## Proteome of the primary visual cortex in aged, vehicle-treated rhesus macaques (rows 1–405 of 1217)

Primary visual cortex (V1) was sampled from aged rhesus macaques given vehicle as controls in a study of chronic treatment with 2-MPPA, an inhibitor of glutamate carboxypeptidase II. V1 is relatively spared from Alzheimer-type pathology compared with association and entorhinal cortex, which makes it a useful comparison region. Whole tissue homogenates were analysed by label-free mass spectrometry.

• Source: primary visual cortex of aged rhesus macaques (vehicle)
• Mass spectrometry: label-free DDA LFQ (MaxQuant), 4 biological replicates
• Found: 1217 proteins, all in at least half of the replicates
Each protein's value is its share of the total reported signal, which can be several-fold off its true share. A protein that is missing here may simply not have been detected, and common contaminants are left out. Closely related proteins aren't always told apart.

Globin C1 (GLNC1): 7.6%; Hemoglobin subunit beta (HBB): 7.5%; Creatine kinase B-type (CKB): 2.7%; Myelin basic protein (MBP): 2.1%; Glyceraldehyde-3-phosphate dehydrogenase (GAPDH): 2.1%; Phosphatidylethanolamine-binding protein 1 (PEBP1): 2%; TUBB2B: 1.9%; Myelin proteolipid protein (PLP1): 1.9%; TUBA1B: 1.9%; Dihydropyrimidinase-related protein 2 (DPYSL2): 1.7%; Actin, cytoplasmic 1 (ACTG1): 1.7%; Sodium/potassium-transporting ATPase subunit alpha (ATP1A1): 1.2%; Hemoglobin subunit alpha (HBA): 1.2%; Tubulin beta chain (TUBB4A): 1%; ATP synthase subunit beta (ATP5F1B): 1%; Peptidyl-prolyl cis-trans isomerase A (PPIA): 0.96%; 14-3-3 protein zeta/delta (YWHAZ): 0.72%; Protein S100 (S100B): 0.67%; 2',3'-cyclic-nucleotide 3'-phosphodiesterase (CNP): 0.65%; Syntaxin-binding protein 1 (STXBP1): 0.64%; Malate dehydrogenase (MDH2): 0.58%; 14-3-3 protein gamma (YWHAG): 0.56%; Fructose-bisphosphate aldolase (ALDOA): 0.56%; Fructose-bisphosphate aldolase (ALDOC): 0.55%; L-lactate dehydrogenase (LDHB): 0.54%; Actin, cytoplasmic 1 (ACTC1): 0.53%; Phosphoglycerate kinase (PGK1): 0.52%; Malate dehydrogenase (MDH1): 0.51%.
ATP synthase subunit alpha (ATP5F1A): 0.5%; Sodium/potassium-transporting ATPase subunit beta (ATP1B1): 0.5%; Ubiquitin carboxyl-terminal hydrolase (UCHL1): 0.48%; Beta-synuclein (SNCB): 0.47%; phosphopyruvate hydratase (ENO2): 0.45%; Sodium/potassium-transporting ATPase subunit alpha (ATP1A3): 0.44%; Amino acid transporter (SLC1A3): 0.44%; Guanine nucleotide-binding protein G(o) subunit alpha (GNAO1): 0.43%; Aconitate hydratase, mitochondrial (ACO2): 0.43%; Visinin-like protein 1 (VSNL1): 0.42%; Triosephosphate isomerase (TPI1): 0.41%; SLC25A6: 0.41%; Cytochrome c oxidase subunit (LOC696956): 0.4%; Synaptosomal-associated protein 25 (SNAP25): 0.4%; Albumin (ALB): 0.39%; Cofilin 1 (CFL1): 0.39%; Brain abundant membrane attached signal protein 1 (BASP1): 0.38%; Heat shock protein 90 alpha family class A member 1 (HSP90AA1): 0.37%; Glial fibrillary acidic protein (GFAP): 0.37%; ADP/ATP translocase (SLC25A4): 0.35%; Glutathione S-transferase P (GSTP1): 0.35%; Heat shock cognate 71 kDa protein (HSPA8): 0.35%; phosphopyruvate hydratase (ENO1): 0.35%; Aspartate aminotransferase (GOT1): 0.34%; Neuronal membrane glycoprotein M6-a (GPM6A): 0.34%; Dihydropyrimidinase like 3 (DPYSL3): 0.33%; Cytochrome c (CYCS): 0.32%; Aspartate aminotransferase (GOT2): 0.32%.
Tubulin alpha chain (TUBA4A): 0.32%; Tubulin beta chain (TUBB): 0.32%; Citrate synthase (CS): 0.3%; Alpha-synuclein (SNCA): 0.29%; Vesicle-associated membrane protein 2 (VAMP2): 0.28%; phosphopyruvate hydratase (LOC694593): 0.28%; Ubiquinol-cytochrome c reductase core protein II (UQCRC2): 0.26%; Amino acid transporter (SLC1A2): 0.26%; Phosphoglycerate mutase (PGAM1): 0.26%; Glutamine synthetase (GLUL): 0.26%; Synapsin-1 (SYN1): 0.26%; Ras-related protein Rab-6B (RAB6B): 0.26%; Clathrin heavy chain (CLTC): 0.25%; Ubiquitin-ribosomal protein eL40 fusion protein (UBA52): 0.25%; Rab GDP dissociation inhibitor (GDI1): 0.25%; Macrophage migration inhibitory factor (MIF): 0.25%; Eukaryotic translation elongation factor 1 alpha 2 (EEF1A2): 0.25%; Tubulin polymerization-promoting protein (TPPP): 0.24%; Glucose-6-phosphate isomerase (GPI): 0.23%; 14-3-3 protein epsilon (YWHAE): 0.22%; Cytochrome c oxidase subunit 5A, mitochondrial (COX5A): 0.22%; ADP ribosylation factor 1 (ARF1): 0.22%; Non-selective voltage-gated ion channel VDAC1 (VDAC1): 0.22%; Syntaxin-1B (STX1B): 0.21%; Tyrosine 3-monooxygenase/tryptophan 5-monooxygenase activation protein beta (YWHAB): 0.2%; Alpha-crystallin B chain (CRYAB): 0.2%; Non-selective voltage-gated ion channel VDAC2 (VDAC2): 0.2%; Solute carrier family 25 member 3 (SLC25A3): 0.19%.
Dihydropteridine reductase (QDPR): 0.19%; ATP5F1D: 0.19%; Septin (SEPTIN7): 0.19%; V-type proton ATPase catalytic subunit A (ATP6V1A): 0.19%; Synaptotagmin (SYT1): 0.19%; G protein subunit beta 1 (GNB1): 0.19%; Dynamin-1 (DNM1): 0.18%; 60 kDa heat shock protein, mitochondrial (HSPD1): 0.18%; Synaptophysin (SYP): 0.18%; Elongation factor 1-alpha (EEF1A1): 0.18%; Neurogranin (NRGN): 0.18%; RAB3A: 0.18%; L-lactate dehydrogenase (LDHA): 0.17%; carbonyl reductase (NADPH) (CBR1): 0.17%; Peroxiredoxin-2 (PRDX2): 0.16%; Histone H4 (LOC115945175): 0.16%; Peroxiredoxin-1 (PRDX1): 0.16%; ATP synthase peripheral stalk subunit d, mitochondrial (ATP5PD): 0.16%; Calmodulin 1 (CALM1): 0.16%; protein deglycase (PARK7): 0.16%; Peroxiredoxin-5 (PRDX5): 0.16%; Peroxiredoxin-6 (PRDX6): 0.15%; Isocitrate dehydrogenase [NADP] (IDH2): 0.15%; Proline rich transmembrane protein 2 (PRRT2): 0.15%; Cytochrome b-c1 complex subunit 1, mitochondrial (UQCRC1): 0.15%; Vesicle-fusing ATPase (NSF): 0.15%; Neuromodulin (GAP43): 0.15%; Clathrin coat assembly protein AP180 (SNAP91): 0.15%.
Protein NDRG2 (NDRG2): 0.14%; Creatine kinase U-type, mitochondrial (LOC114669858): 0.14%; Cytochrome c oxidase subunit 2 (MT-CO2): 0.14%; Transketolase (TKT): 0.14%; Cytochrome c oxidase subunit 4 (COX4I1): 0.14%; Microtubule-associated protein tau (MAPT): 0.14%; Cytochrome c1, heme protein, mitochondrial (CYC1): 0.14%; Neural cell adhesion molecule 1 (NCAM1): 0.14%; Cytochrome b-c1 complex subunit 7 (UQCRB): 0.14%; Superoxide dismutase [Mn], mitochondrial (SOD2): 0.13%; Fascin (FSCN1): 0.13%; ATP synthase F(0) complex subunit e, mitochondrial (ATP5ME): 0.13%; Histone H2A (H2AC14): 0.13%; Protein-L-isoaspartate O-methyltransferase (PCMT1): 0.13%; Cytochrome b-c1 complex subunit Rieske, mitochondrial (LOC700087): 0.12%; Sodium/potassium-transporting ATPase subunit beta (ATP1B2): 0.12%; Heat shock protein 90 alpha family class B member 1 (SLC29A1): 0.12%; Cytochrome c oxidase subunit 6C (COX6C): 0.12%; PURA: 0.12%; Serine/threonine-protein phosphatase (PPP3CA): 0.12%; ATP-dependent RNA helicase (DDX1): 0.12%; Prolyl endopeptidase (PREP): 0.11%; Protein kinase C and casein kinase substrate in neurons protein 1 (PACSIN1): 0.11%; Leukocyte surface antigen CD47 (CD47): 0.11%; Histidine triad nucleotide-binding protein 1 (HINT1): 0.11%; H2BC12: 0.11%; Dimethylarginine dimethylaminohydrolase 1 (DDAH1): 0.11%; Signal regulatory protein alpha (SIRPA): 0.11%.
Gamma-synuclein (SNCG): 0.11%; Nucleoside diphosphate kinase (NME2): 0.11%; Dihydropyrimidinase-related protein 1 (CRMP1): 0.11%; glutathione transferase (GSTM3): 0.11%; Annexin (ANXA6): 0.1%; Glutamate dehydrogenase 1, mitochondrial (GLUD1): 0.1%; Ferritin (LOC699053): 0.1%; PTCD1: 0.1%; Bridging integrator 1 (BIN1): 0.1%; SH3 domain containing GRB2 like 2, endophilin A1 (SH3GL2): 0.1%; ATP synthase subunit b (ATP5PB): 0.099%; Ubiquitin-like modifier-activating enzyme 1 (UBA1): 0.098%; Heterogeneous nuclear ribonucleoproteins A2/B1 (HNRNPA2B1): 0.098%; Ras-related protein Rab-14 (RAB14): 0.098%; Aminopeptidase (NPEPPS): 0.097%; Vacuolar proton pump subunit B (ATP6V1B2): 0.096%; Tropomyosin 3 (TPM3): 0.096%; RNA helicase (EIF4A2): 0.095%; Calcium-transporting ATPase (ATP2B2): 0.095%; Transgelin (TAGLN2): 0.094%; Isocitrate dehydrogenase [NAD] subunit, mitochondrial (IDH3A): 0.094%; Stathmin (STMN1): 0.094%; hexokinase (HK1): 0.093%; Cytochrome c oxidase subunit NDUFA4 (NDUFA4): 0.092%; ATP synthase subunit gamma (ATP5F1C): 0.092%; Protein phosphatase 2 scaffold subunit Aalpha (PPP2R1A): 0.09%; Cytochrome b-c1 complex subunit 8 (UQCRQ): 0.09%; NAD-dependent protein deacetylase (SIRT2): 0.089%.
10 kDa heat shock protein, mitochondrial (HSPE1): 0.089%; Cell adhesion molecule 3 (CADM3): 0.089%; E2 ubiquitin-conjugating enzyme (UBE2N): 0.089%; ADP/ATP translocase (SLC25A43): 0.088%; Carbonic anhydrase (CA2): 0.088%; Heterogeneous nuclear ribonucleoprotein D0 (HNRNPD): 0.088%; Synapsin-2 (SYN2): 0.088%; Synaptogyrin 1 (SYNGR1): 0.088%; 4-aminobutyrate aminotransferase, mitochondrial (ABAT): 0.087%; Annexin (ANXA5): 0.087%; Thy-1 membrane glycoprotein (THY1): 0.086%; ATP-dependent 6-phosphofructokinase (PFKM): 0.085%; Alpha-1,4 glucan phosphorylase (PYGM): 0.083%; small monomeric GTPase (RAC1): 0.083%; Paralemmin-1 (PALM): 0.083%; Glutamine amidotransferase class 1 domain containing 3 (GATD3): 0.083%; Cysteine and glycine-rich protein 1 (CSRP1): 0.083%; Amphiphysin (AMPH): 0.082%; Transporter (SLC6A1): 0.08%; calcium/calmodulin-dependent protein kinase (CAMK2A): 0.079%; Myelin-oligodendrocyte glycoprotein (MOG): 0.079%; Transaldolase (TALDO1): 0.079%; Succinate--CoA ligase [ADP/GDP-forming] subunit alpha, mitochondrial (SUCLG1): 0.077%; Dihydrolipoyl dehydrogenase (DLD): 0.077%; Transgelin-3 (TAGLN3): 0.077%; Src substrate cortactin (CTTN): 0.076%; COX5B: 0.076%; Neuroplastin (NPTN): 0.075%.
Elongation factor 1-gamma (EEF1G): 0.075%; T-complex protein 1 subunit gamma (CCT3): 0.074%; AP complex subunit beta (AP2B1): 0.074%; Thioredoxin-dependent peroxide reductase, mitochondrial (PRDX3): 0.073%; Microtubule-associated protein (MAP2): 0.072%; NADP-dependent oxidoreductase domain-containing protein (LOC711440): 0.072%; ATP synthase membrane subunit g (ATP5MG): 0.072%; Septin (SEPTIN11): 0.072%; Protein disulfide-isomerase (PDIA3): 0.071%; NADH-ubiquinone oxidoreductase 75 kDa subunit, mitochondrial (NDUFS1): 0.071%; DnaJ homolog subfamily C member 5 (DNAJC5): 0.071%; Glutathione S-transferase (GSTM5): 0.071%; Profilin (PFN2): 0.07%; Cystatin-B (CSTB): 0.069%; Tetraspanin (CD9): 0.069%; Isoleucine--tRNA ligase, mitochondrial (IARS2): 0.069%; Neurofascin (NFASC): 0.069%; Heterogeneous nuclear ribonucleoprotein A1 (HNRNPA1): 0.069%; Glutathione S-transferase 3, mitochondrial (MGST3): 0.069%; Cell division control protein 42 homolog (CDC42): 0.068%; Mitogen-activated protein kinase (MAPK1): 0.068%; Cell adhesion molecule 2 (CADM2): 0.068%; Heterogeneous nuclear ribonucleoprotein K (HNRNPK): 0.067%; glutaminase (GLS): 0.067%; Adenylate kinase 1 (AK1): 0.067%; Phytanoyl-CoA 2-hydroxylase interacting protein like (PHYHIPL): 0.067%; RAB2A, member RAS onco family (RAB2A): 0.067%; Stress-70 protein, mitochondrial (HSPA9): 0.066%.
Adenosylhomocysteinase like 1 (AHCYL1): 0.066%; Cytoplasmic dynein 1 heavy chain 1 (DYNC1H1): 0.066%; Elongation factor Tu (TUFM): 0.066%; NADH dehydrogenase [ubiquinone] 1 alpha subcomplex subunit 10, mitochondrial (NDUFA10): 0.065%; Complement component 1 Q subcomponent-binding protein, mitochondrial (C1QBP): 0.064%; CD81 antigen (CD81): 0.063%; Transitional endoplasmic reticulum ATPase (VCP): 0.063%; Erythrocyte membrane protein band 4.1 like 3 (EPB41L3): 0.063%; H3.3 histone B (H3-3B): 0.062%; Synaptic vesicle glycoprotein 2A (SV2A): 0.062%; Syntaxin-1A (STX1A): 0.062%; Myristoylated alanine-rich C-kinase substrate (MARCKS): 0.061%; Acidic leucine-rich nuclear phosphoprotein 32 family member (ANP32A): 0.061%; Contactin-1 (CNTN1): 0.061%; AP-2 complex subunit mu (AP2M1): 0.061%; Microtubule associated protein 1B (MAP1B): 0.061%; 14-3-3 protein theta (YWHAQ): 0.061%; Exportin-2 (CSE1L): 0.061%; Calreticulin (CALR): 0.061%; SET nuclear proto-onco (SET): 0.06%; Annexin (ANXA1): 0.06%; ATPase H+ transporting V1 subunit E1 (ATP6V1E1): 0.06%; Solute carrier family 12 member 5 (SLC12A5): 0.06%; Complexin-1 (CPLX1): 0.059%; Cytochrome c oxidase subunit 7A2, mitochondrial (COX7A2): 0.059%; Septin (SEPTIN6): 0.059%; GTP-binding nuclear protein Ran (RAN): 0.058%; Acetyltransferase component of pyruvate dehydrogenase complex (DLAT): 0.058%.
Immunoglobulin superfamily member 8 (IGSF8): 0.058%; Neuron-specific calcium-binding protein hippocalcin (HPCA): 0.058%; Amine oxidase (MAOB): 0.058%; Cysteine-rich protein 2 (CRIP2): 0.058%; Methanethiol oxidase (SELENBP1): 0.058%; Adenylyl cyclase-associated protein (CAP2): 0.057%; Septin (SEPTIN8): 0.057%; NADH dehydrogenase [ubiquinone] 1 alpha subcomplex subunit 8 (NDUFA8): 0.057%; small monomeric GTPase (RAB1A): 0.057%; Fatty acid binding protein 7 (FABP7): 0.057%; NADH dehydrogenase [ubiquinone] 1 alpha subcomplex subunit 6 (NDUFA6): 0.057%; Histone H2A (H2AX): 0.057%; Reticulon (RTN4): 0.057%; NADH dehydrogenase [ubiquinone] 1 beta subcomplex subunit 10 (NDUFB10): 0.057%; NADH:ubiquinone oxidoreductase subunit S6 (NDUFS6): 0.056%; Succinyl-CoA:3-ketoacid-coenzyme A transferase (OXCT1): 0.056%; Platelet-activating factor acetylhydrolase IB subunit alpha2 (PAFAH1B2): 0.055%; Dynein light intermediate chain (DYNC1LI2): 0.054%; Eukaryotic translation initiation factor 4H (EIF4H): 0.054%; Alpha-1,4 glucan phosphorylase (PYGB): 0.054%; Ig-like domain-containing protein (LOC715954): 0.054%; Hypoxanthine phosphoribosyltransferase (HPRT1): 0.054%; Hsc70-interacting protein (ST13): 0.054%; NADH dehydrogenase [ubiquinone] flavoprotein 2, mitochondrial (NDUFV2): 0.054%; Dynein light chain (DYNLL2): 0.054%; Glutathione S-transferase LANCL1 (LANCL1): 0.054%; Protein phosphatase 3 regulatory subunit B, alpha (PPP3R1): 0.054%; Succinate--CoA ligase [ADP-forming] subunit beta, mitochondrial (SUCLA2): 0.054%.
Guanine nucleotide-binding protein G(i) subunit alpha-1 (GNAI1): 0.053%; Non-selective voltage-gated ion channel VDAC3 (VDAC3): 0.053%; 2-oxoglutarate dehydrogenase complex component E1 (OGDH): 0.053%; Pyruvate dehydrogenase E1 component subunit beta (PDHB): 0.053%; Peptidyl-prolyl cis-trans isomerase (PIN1): 0.053%; NSF attachment protein beta (NAPB): 0.053%; Reticulon (RTN1): 0.052%; Septin 5 (SEPTIN5): 0.052%; Phosphoserine aminotransferase (PSAT1): 0.052%; Fumarate hydratase, mitochondrial (FH): 0.051%; Calcium-binding mitochondrial carrier protein Aralar1 (SLC25A12): 0.051%; NADH dehydrogenase [ubiquinone] iron-sulfur protein 3, mitochondrial (NDUFS3): 0.051%; Dihydrolipoyllysine-residue succinyltransferase component of 2-oxoglutarate dehydrogenase complex, mitochondrial (DLST): 0.051%; Pyruvate dehydrogenase E1 component subunit alpha (PDHA1): 0.05%; Heat shock protein beta-1 (HSPB1): 0.05%; Glycoprotein M6B (GPM6B): 0.05%; Thioredoxin (TXN): 0.05%; Microtubule associated protein 1A (MAP1A): 0.05%; Neurochondrin (NCDN): 0.049%; NADH dehydrogenase [ubiquinone] 1 alpha subcomplex subunit 2 (NDUFA2): 0.049%; Actin-related protein 2/3 complex subunit 5 (ARPC5L): 0.049%; E2 ubiquitin-conjugating enzyme (UBE2D1): 0.049%; NADH dehydrogenase [ubiquinone] 1 beta subcomplex subunit 4 (NDUFB4): 0.049%; Succinate dehydrogenase [ubiquinone] flavoprotein subunit, mitochondrial (SDHA): 0.048%; Clathrin light chain (CLTA): 0.048%; small monomeric GTPase (RAB11B): 0.047%; Apolipoprotein A-I (APOA1): 0.047%; WD repeat-containing protein 1 (WDR1): 0.047%.
Isocitrate dehydrogenase [NAD] subunit, mitochondrial (IDH3B): 0.047%; Rho GDP-dissociation inhibitor 1 (ARHGDIA): 0.046%; Syntaxin-7 (STX7): 0.046%; Hepatic and glial cell adhesion molecule (HEPACAM): 0.046%; Dihydropyrimidinase-related protein 5 (DPYSL5): 0.046%; VAMP associated protein B and C (VAPB): 0.046%; Microtubule associated protein 6 (MAP6): 0.046%; Calnexin (CANX): 0.046%; Pyridoxal kinase (PDXK): 0.046%; Heterogeneous nuclear ribonucleoprotein U (HNRNPU): 0.045%; Sorcin (SRI): 0.045%; 1-phosphatidylinositol 4,5-bisphosphate phosphodiesterase (PLCB1): 0.045%; Cathepsin D (IFITM10): 0.044%; Uncharacterized protein (N/A): 0.044%; Microtubule-associated protein RP/EB family member 2 (MAPRE2): 0.044%; Adenylyl cyclase-associated protein (CAP1): 0.044%; Heat shock 70 kDa protein 12A (HSPA12A): 0.044%; High mobility group protein B1 (HMGB1): 0.043%; NADH dehydrogenase [ubiquinone] flavoprotein 1, mitochondrial (NDUFV1): 0.043%; NADH dehydrogenase [ubiquinone] 1 alpha subcomplex subunit 12 (NDUFA12): 0.043%; Endoplasmic reticulum chaperone BIP (HSPA5): 0.043%; AP-2 complex subunit alpha (AP2A2): 0.043%; V-type proton ATPase subunit G 2 (ATP6V1G2): 0.043%; Rab GDP dissociation inhibitor (GDI2): 0.043%; Prohibitin (PHB2): 0.043%; CB1 cannabinoid receptor-interacting protein 1 (CNRIP1): 0.043%; Receptor expression-enhancing protein (REEP5): 0.043%; Synaptic vesicle glycoprotein 2B (SV2B): 0.043%.
Synaptotagmin (SYT2): 0.042%; NADH dehydrogenase [ubiquinone] 1 alpha subcomplex subunit 5 (NDUFA5): 0.042%; Hippocalcin-like protein 1 (HPCAL1): 0.042%; Secretory carrier-associated membrane protein (SCAMP1): 0.042%; Anion exchange protein (SLC4A4): 0.042%; Profilin (PFN1): 0.042%; Dual specificity mitogen-activated protein kinase kinase 1 (MAP2K1): 0.042%; Amino acid transporter heavy chain SLC3A2 (SLC3A2): 0.041%; Calcium-transporting ATPase (ATP2B1): 0.041%; Acetyl-CoA acetyltransferase, mitochondrial (CUL5): 0.041%; Ras homolog family member A (RHOA): 0.041%; Secernin 1 (SCRN1): 0.041%; NAD(P) transhydrogenase, mitochondrial (NNT): 0.041%; Ornithine aminotransferase (OAT): 0.041%; Dynamin-1-like protein (DNM1L): 0.041%; Small ubiquitin-related modifier 2 (JPT1): 0.041%; Actin related protein 1A (ACTR1A): 0.041%; Nipsnap homolog 1 (NIPSNAP1): 0.041%; CYFIP related Rac1 interactor B (CYRIB): 0.04%; NADH dehydrogenase [ubiquinone] 1 beta subcomplex subunit 11, mitochondrial (NDUFB11): 0.04%; ATPase inhibitor, mitochondrial (ATP5IF1): 0.04%; Neuronal growth regulator 1 (NEGR1): 0.04%; ATP-dependent 6-phosphofructokinase (PFKL): 0.04%; Phytanoyl-CoA hydroxylase-interacting protein (PHYHIP): 0.039%; NADH dehydrogenase [ubiquinone] 1 beta subcomplex subunit 9 (NDUFB9): 0.039%; Ubiquitin carboxyl-terminal hydrolase (USP5): 0.039%; Tenascin-R (TNR): 0.039%; Histidine triad nucleotide binding protein 2 (HINT2): 0.039%.
2,4-dienoyl-CoA reductase [(3E)-enoyl-CoA-producing], mitochondrial (DECR1): 0.039%; Solute carrier family 2, facilitated glucose transporter member 1 (SLC2A1): 0.039%; PHD finger protein 24 (PHF24): 0.039%; Cullin associated and neddylation dissociated 1 (CAND1): 0.039%; Septin (SEPTIN2): 0.038%; Heparin binding growth factor (HDGF): 0.038%; Vesicular glutamate transporter 1 (SLC17A7): 0.038%; Isocitrate dehydrogenase [NAD] subunit, mitochondrial (IDH3G): 0.038%; peptidylprolyl isomerase (FKBP1A): 0.038%; Succinate-semialdehyde dehydrogenase (ALDH5A1): 0.038%; 2-iminobutanoate/2-iminopropanoate deaminase (RIDA): 0.038%; Ubiquitin-like protein NEDD8 (TINF2): 0.037%; calcium/calmodulin-dependent protein kinase (CAMK2B): 0.037%; Cytochrome c oxidase subunit 7A2-like, mitochondrial (COX7A2L): 0.037%; Electron transfer flavoprotein subunit alpha (ETFA): 0.037%; Limbic system associated membrane protein (LSAMP): 0.037%; ATP-dependent 6-phosphofructokinase (PFKP): 0.036%; Auxilin (DNAJC6): 0.036%; small monomeric GTPase (RAB10): 0.036%; Glutamate decarboxylase 2 (GAD2): 0.036%; Serine/arginine-rich splicing factor 3 (SRSF3): 0.036%; AP-2 complex subunit sigma (AP2S1): 0.036%; Cytosol aminopeptidase (LAP3): 0.036%; EF-hand calcium-binding domain-containing protein 7 (PGM1): 0.036%; Clathrin light chain (CLTB): 0.035%; Mitochondrial carrier homolog 2 (MTCH2): 0.035%; cAMP-dependent protein kinase type II-alpha regulatory subunit (PRKAR2A): 0.035%; Haloacid dehalogenase-like hydrolase domain-containing protein 2 (HDHD2): 0.035%.
Synaptojanin-1 (SYNJ1): 0.035%; Mitochondrial import receptor subunit TOM70 (TOMM70): 0.035%; Heterogeneous nuclear ribonucleoprotein A3 (HNRNPA3): 0.035%; Opalin (OPALIN): 0.035%; Ganglioside-induced differentiation-associated protein 1 (GDAP1): 0.035%; Guanine nucleotide-binding protein subunit gamma (GNG3): 0.035%; B-cell receptor-associated protein (BCAP31): 0.035%; Endoplasmin (HSP90B1): 0.035%; small monomeric GTPase (RALA): 0.034%; Glutaredoxin-1 (GLRX): 0.034%; LIM and SH3 domain protein 1 (LASP1): 0.034%; aldose reductase (AKR1B1): 0.034%; Guanine nucleotide-binding protein subunit beta-5 (GNB5): 0.034%.

Globin C1 and hemoglobin beta rank highest, so blood in the tissue contributes strongly. Myelin proteins (MBP, PLP1, CNP), the astrocyte proteins S100B, GFAP and SLC1A3, and neuronal proteins such as SNAP25, STXBP1 and the Na+/K+-ATPase alpha-3 subunit are all prominent, reflecting a mix of cortical cell types and white matter.